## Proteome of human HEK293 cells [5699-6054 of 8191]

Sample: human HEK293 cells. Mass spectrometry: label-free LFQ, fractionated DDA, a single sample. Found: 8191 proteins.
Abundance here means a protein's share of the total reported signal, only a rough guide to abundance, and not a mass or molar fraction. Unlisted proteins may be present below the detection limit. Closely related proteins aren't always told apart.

| rank | symbol | share (ppm) |
| --- | --- | --- |
| 5699 | C1GALT1 | 6.1 |
| 5700 | VPS26C | 6.1 |
| 5701 | TUT1 | 6.1 |
| 5702 | WDR89 | 6.1 |
| 5703 | MAPK7 | 6.1 |
| 5704 | ZNF316 | 6.1 |
| 5705 | TMEM181 | 6 |
| 5706 | ZHX2 | 6 |
| 5707 | EMC9 | 6 |
| 5708 | PWWP2A | 6 |
| 5709 | SLC30A5 | 6 |
| 5710 | JAK1 | 6 |
| 5711 | MFSD1 | 6 |
| 5712 | ATP7A | 6 |
| 5713 | CENPK | 6 |
| 5714 | BBC3 | 6 |
| 5715 | TBC1D17 | 6 |
| 5716 | ZNF532 | 6 |
| 5717 | TADA1 | 6 |
| 5718 | FUCA2 | 6 |
| 5719 | CLIP2 | 6 |
| 5720 | MAGED1 | 6 |
| 5721 | TRUB2 | 6 |
| 5722 | TMLHE | 6 |
| 5723 | TEFM | 6 |
| 5724 | KDM2B | 6 |
| 5725 | TTC13 | 6 |
| 5726 | PHC1 | 6 |
| 5727 | PHYHD1 | 6 |
| 5728 | SLC35E1 | 6 |
| 5729 | ABHD16A | 6 |
| 5730 | IFT22 | 5.9 |
| 5731 | NFATC4 | 5.9 |
| 5732 | KPTN | 5.9 |
| 5733 | RNF169 | 5.9 |
| 5734 | FLVCR1 | 5.9 |
| 5735 | NCR3LG1 | 5.9 |
| 5736 | TUBAL3 | 5.9 |
| 5737 | TRAF4 | 5.9 |
| 5738 | PRKCZ | 5.9 |
| 5739 | UBR3 | 5.9 |
| 5740 | TENT4B | 5.9 |
| 5741 | NME6 | 5.9 |
| 5742 | XRCC3 | 5.9 |
| 5743 | ENPP4 | 5.9 |
| 5744 | NMT2 | 5.9 |
| 5745 | CCM2 | 5.9 |
| 5746 | NEO1 | 5.9 |
| 5747 | CCDC138 | 5.9 |
| 5748 | POLR3G | 5.9 |
| 5749 | TCEAL3/TCEAL6 | 5.9 |
| 5750 | ZNF511 | 5.9 |
| 5751 | UEVLD | 5.8 |
| 5752 | SLC39A6 | 5.8 |
| 5753 | ORMDL2 | 5.8 |
| 5754 | BDP1 | 5.8 |
| 5755 | C2CD2 | 5.8 |
| 5756 | HOXD13 | 5.8 |
| 5757 | MTM1 | 5.8 |
| 5758 | SCFD2 | 5.8 |
| 5759 | CHPF | 5.8 |
| 5760 | SPG11 | 5.8 |
| 5761 | WWP2 | 5.8 |
| 5762 | GARRE1 | 5.8 |
| 5763 | MTNAP1 | 5.8 |
| 5764 | RNF34 | 5.8 |
| 5765 | WEE1 | 5.8 |
| 5766 | GMEB1 | 5.8 |
| 5767 | RALY | 5.8 |
| 5768 | MBD1 | 5.8 |
| 5769 | NLRX1 | 5.8 |
| 5770 | PBX1 | 5.8 |
| 5771 | RNF138 | 5.7 |
| 5772 | TXNDC15 | 5.7 |
| 5773 | NTHL1 | 5.7 |
| 5774 | NCOA3 | 5.7 |
| 5775 | USE1 | 5.7 |
| 5776 | SENP5 | 5.7 |
| 5777 | USP38 | 5.7 |
| 5778 | E2k | 5.7 |
| 5779 | TANC2 | 5.7 |
| 5780 | NRAS | 5.7 |
| 5781 | ANKRD39 | 5.7 |
| 5782 | RERE | 5.7 |
| 5783 | C2orf76 | 5.7 |
| 5784 | CRELD2 | 5.7 |
| 5785 | GLTP | 5.7 |
| 5786 | SNCB | 5.7 |
| 5787 | NANP | 5.7 |
| 5788 | CRADD | 5.7 |
| 5789 | PEX16 | 5.7 |
| 5790 | GPRASP2 | 5.7 |
| 5791 | B4DM08 | 5.7 |
| 5792 | CENPT | 5.7 |
| 5793 | MKNK1 | 5.7 |
| 5794 | DYNC2LI1 | 5.6 |
| 5795 | RPLP1 | 5.6 |
| 5796 | LDAH | 5.6 |
| 5797 | ADAR | 5.6 |
| 5798 | PLSCR1 | 5.6 |
| 5799 | FEM1B | 5.6 |
| 5800 | TUBE1 | 5.6 |
| 5801 | PLCG2 | 5.6 |
| 5802 | SLC12A9 | 5.6 |
| 5803 | CNOT6 | 5.6 |
| 5804 | ACD | 5.6 |
| 5805 | RBIS | 5.6 |
| 5806 | COQ7 | 5.6 |
| 5807 | UNC13B | 5.6 |
| 5808 | MCC | 5.6 |
| 5809 | YIPF4 | 5.6 |
| 5810 | PDK2 | 5.6 |
| 5811 | CELF2 | 5.6 |
| 5812 | MIB2 | 5.6 |
| 5813 | SLC20A1 | 5.6 |
| 5814 | CPNE2 | 5.6 |
| 5815 | MAPKAP1 | 5.6 |
| 5816 | NGRN | 5.6 |
| 5817 | PIK3CA | 5.5 |
| 5818 | KBTBD6 | 5.5 |
| 5819 | LRRC8E | 5.5 |
| 5820 | CHD6 | 5.5 |
| 5821 | ACP6 | 5.5 |
| 5822 | ANKRD11 | 5.5 |
| 5823 | NDUFV3 | 5.5 |
| 5824 | GTPBP2 | 5.5 |
| 5825 | EAPP | 5.5 |
| 5826 | MUS81 | 5.5 |
| 5827 | SLC30A6 | 5.5 |
| 5828 | JUND | 5.5 |
| 5829 | DYM | 5.5 |
| 5830 | SMIM13 | 5.5 |
| 5831 | SIPA1 | 5.5 |
| 5832 | NPC1 | 5.5 |
| 5833 | PDE6D | 5.5 |
| 5834 | MAF1 | 5.5 |
| 5835 | DGLUCY | 5.5 |
| 5836 | RESDA1 | 5.5 |
| 5837 | SORL1 | 5.5 |
| 5838 | HOXC9 | 5.5 |
| 5839 | NOCT | 5.5 |
| 5840 | RAD17 | 5.5 |
| 5841 | DHX35 | 5.5 |
| 5842 | VRK2 | 5.5 |
| 5843 | ALG12 | 5.4 |
| 5844 | SALL2 | 5.4 |
| 5845 | ALMS1 | 5.4 |
| 5846 | SEPHS2 | 5.4 |
| 5847 | RAB34 | 5.4 |
| 5848 | SCRN3 | 5.4 |
| 5849 | CARMIL2 | 5.4 |
| 5850 | GMNN | 5.4 |
| 5851 | CNTNAP1 | 5.4 |
| 5852 | TYK2 | 5.4 |
| 5853 | KLF16 | 5.4 |
| 5854 | IAH1 | 5.4 |
| 5855 | GCOM1 | 5.4 |
| 5856 | TYW3 | 5.4 |
| 5857 | POGK | 5.4 |
| 5858 | SYF2 | 5.4 |
| 5859 | MPLKIP | 5.4 |
| 5860 | ABCD1 | 5.4 |
| 5861 | NUDT3 | 5.4 |
| 5862 | RPUSD4 | 5.4 |
| 5863 | ARHGAP21 | 5.4 |
| 5864 | SVBP | 5.4 |
| 5865 | FBXO28 | 5.4 |
| 5866 | ERICH5 | 5.4 |
| 5867 | PITPNC1 | 5.4 |
| 5868 | SGK3 | 5.4 |
| 5869 | GABPB2 | 5.4 |
| 5870 | EXT2 | 5.4 |
| 5871 | ADARB1 | 5.4 |
| 5872 | RSAD1 | 5.4 |
| 5873 | ASDURF | 5.4 |
| 5874 | SLC4A7 | 5.4 |
| 5875 | DVL3 | 5.3 |
| 5876 | MTERF4 | 5.3 |
| 5877 | HYCC1 | 5.3 |
| 5878 | MYSM1 | 5.3 |
| 5879 | NFIB | 5.3 |
| 5880 | ZNF836 | 5.3 |
| 5881 | A8K8U3 | 5.3 |
| 5882 | OSBPL1A | 5.3 |
| 5883 | RAB2B | 5.3 |
| 5884 | SMCR8 | 5.3 |
| 5885 | HAUS8 | 5.3 |
| 5886 | CDC20 | 5.3 |
| 5887 | SIRT3 | 5.3 |
| 5888 | RFXAP | 5.3 |
| 5889 | MAD2L2 | 5.3 |
| 5890 | BCL2L11 | 5.3 |
| 5891 | MLX | 5.3 |
| 5892 | LIN54 | 5.3 |
| 5893 | PTPRG | 5.3 |
| 5894 | MANBAL | 5.3 |
| 5895 | MIDEAS | 5.3 |
| 5896 | PHLDB1 | 5.3 |
| 5897 | WWOX | 5.2 |
| 5898 | LIPA | 5.2 |
| 5899 | ZFP62 | 5.2 |
| 5900 | FBXO38 | 5.2 |
| 5901 | Mgu | 5.2 |
| 5902 | SLC44A1 | 5.2 |
| 5903 | PTAR1 | 5.2 |
| 5904 | MSANTD2 | 5.2 |
| 5905 | WDR41 | 5.2 |
| 5906 | PPT2 | 5.2 |
| 5907 | ANO10 | 5.2 |
| 5908 | VEZT | 5.2 |
| 5909 | IFT88 | 5.2 |
| 5910 | RAD54L | 5.2 |
| 5911 | PTPMT1 | 5.2 |
| 5912 | NFIX | 5.2 |
| 5913 | PMM1 | 5.2 |
| 5914 | GPATCH2 | 5.2 |
| 5915 | GOLGA7 | 5.2 |
| 5916 | B4E3Q9 | 5.2 |
| 5917 | IFITM2 | 5.2 |
| 5918 | COMMD1 | 5.2 |
| 5919 | DONSON | 5.2 |
| 5920 | TOP3A | 5.1 |
| 5921 | FGFR1OP2 | 5.1 |
| 5922 | PRDM10 | 5.1 |
| 5923 | CASP9 | 5.1 |
| 5924 | EXTL3 | 5.1 |
| 5925 | CEP112 | 5.1 |
| 5926 | IFITM3 | 5.1 |
| 5927 | COX19 | 5.1 |
| 5928 | CADPS2 | 5.1 |
| 5929 | DOK1 | 5.1 |
| 5930 | SMIM20 | 5.1 |
| 5931 | C6orf47 | 5.1 |
| 5932 | SLC38A9 | 5.1 |
| 5933 | ORC1 | 5.1 |
| 5934 | ACTN4 | 5.1 |
| 5935 | BRWD1 | 5.1 |
| 5936 | TAP1 | 5.1 |
| 5937 | NRGN | 5.1 |
| 5938 | PBXIP1 | 5.1 |
| 5939 | BRAF | 5.1 |
| 5940 | ALKBH1 | 5 |
| 5941 | KLHL42 | 5 |
| 5942 | TRAPPC13 | 5 |
| 5943 | ZNFX1 | 5 |
| 5944 | RNF5 | 5 |
| 5945 | KAT5 | 5 |
| 5946 | KIRREL1 | 5 |
| 5947 | XPR1 | 5 |
| 5948 | GTPBP8 | 5 |
| 5949 | TOMM40L | 5 |
| 5950 | WDSUB1 | 5 |
| 5951 | BCL11A | 5 |
| 5952 | SORT1 | 5 |
| 5953 | MINK1 | 5 |
| 5954 | DVL1/DVL1P1 | 5 |
| 5955 | LZTS2 | 5 |
| 5956 | LRCH1 | 5 |
| 5957 | E2F4 | 5 |
| 5958 | ATP11B | 5 |
| 5959 | GPRC5A | 5 |
| 5960 | ZSWIM8 | 5 |
| 5961 | UQCC6 | 5 |
| 5962 | NUMBL | 5 |
| 5963 | CNNM1 | 5 |
| 5964 | TBP/TBPL2 | 5 |
| 5965 | TVP23B/TVP23C | 5 |
| 5966 | GAB1 | 5 |
| 5967 | MSRB3 | 4.9 |
| 5968 | NDOR1 | 4.9 |
| 5969 | ZNF581 | 4.9 |
| 5970 | ZNF668 | 4.9 |
| 5971 | CMC2 | 4.9 |
| 5972 | SCNM1 | 4.9 |
| 5973 | ATF3 | 4.9 |
| 5974 | PHC3 | 4.9 |
| 5975 | ODF2 | 4.9 |
| 5976 | RCOR2 | 4.9 |
| 5977 | ZNF483 | 4.9 |
| 5978 | NOL4L | 4.9 |
| 5979 | KCTD9 | 4.9 |
| 5980 | UBE3D | 4.9 |
| 5981 | TMEM167A | 4.9 |
| 5982 | PXK | 4.9 |
| 5983 | JADE3 | 4.9 |
| 5984 | SECISBP2 | 4.9 |
| 5985 | RXRA | 4.9 |
| 5986 | GDAP2 | 4.9 |
| 5987 | VMA22 | 4.9 |
| 5988 | TMEM223 | 4.9 |
| 5989 | CCDC127 | 4.9 |
| 5990 | SLC11A2 | 4.9 |
| 5991 | P3H2 | 4.9 |
| 5992 | SPACIA2 | 4.9 |
| 5993 | TMT1B | 4.9 |
| 5994 | LRP1 | 4.9 |
| 5995 | FOXP4 | 4.8 |
| 5996 | BTBD1 | 4.8 |
| 5997 | OIP5 | 4.8 |
| 5998 | IFRD1 | 4.8 |
| 5999 | NKAPD1 | 4.8 |
| 6000 | PRKAR1B | 4.8 |
| 6001 | ACAD10 | 4.8 |
| 6002 | FBXO42 | 4.8 |
| 6003 | CKAP2L | 4.8 |
| 6004 | CAPG | 4.8 |
| 6005 | SLC25A32 | 4.8 |
| 6006 | RBPMS | 4.8 |
| 6007 | RDH10 | 4.8 |
| 6008 | IL6ST | 4.8 |
| 6009 | GALNT11 | 4.8 |
| 6010 | SLC41A3 | 4.8 |
| 6011 | ANAPC16 | 4.8 |
| 6012 | ST7 | 4.8 |
| 6013 | PCGF3 | 4.8 |
| 6014 | COMMD6 | 4.8 |
| 6015 | TMEM131 | 4.8 |
| 6016 | PHAF1 | 4.8 |
| 6017 | PTEN | 4.8 |
| 6018 | PMS2 | 4.7 |
| 6019 | TLE5 | 4.7 |
| 6020 | EPHA3 | 4.7 |
| 6021 | NCOA1 | 4.7 |
| 6022 | OTUB2 | 4.7 |
| 6023 | USF2 | 4.7 |
| 6024 | IFT46 | 4.7 |
| 6025 | TRIM9 | 4.7 |
| 6026 | ATP13A3 | 4.7 |
| 6027 | PNMA1 | 4.7 |
| 6028 | CLK3 | 4.7 |
| 6029 | FANCG | 4.7 |
| 6030 | DNAJC16 | 4.7 |
| 6031 | HMGN2 | 4.7 |
| 6032 | CENPX | 4.7 |
| 6033 | SMIM8 | 4.7 |
| 6034 | BIN3 | 4.7 |
| 6035 | FAS | 4.7 |
| 6036 | MANEA | 4.7 |
| 6037 | LRR1 | 4.7 |
| 6038 | RAD51C | 4.7 |
| 6039 | MAML1 | 4.7 |
| 6040 | AP4B1 | 4.7 |
| 6041 | USP46 | 4.7 |
| 6042 | INPP5A | 4.7 |
| 6043 | ANKRD40 | 4.6 |
| 6044 | RASA2 | 4.6 |
| 6045 | NAA40 | 4.6 |
| 6046 | PLD2 | 4.6 |
| 6047 | RABL2B/RABL2A | 4.6 |
| 6048 | CCDC186 | 4.6 |
| 6049 | PRDM2 | 4.6 |
| 6050 | ZNF595/ZNF519 | 4.6 |
| 6051 | HDAC7 | 4.6 |
| 6052 | PTPN14 | 4.6 |
| 6053 | NFIC | 4.6 |
| 6054 | SHKBP1 | 4.6 |